Title: Danio rerio dars Aspartyl-tRNA synthetase [F1R246]

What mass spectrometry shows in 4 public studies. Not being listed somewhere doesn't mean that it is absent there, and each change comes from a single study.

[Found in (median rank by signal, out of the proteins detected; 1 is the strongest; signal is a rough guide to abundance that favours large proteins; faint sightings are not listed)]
- larva [no. 290 of 1300 (1 study)]
- atrium [no. 580 of 5300 (1 study)]
- ventricle [no. 580 of 5000 (1 study)]
- larval trunk [no. 990 of 5700 (1 study)]
- endothelial cells [no. 930 of 2000 (1 study)]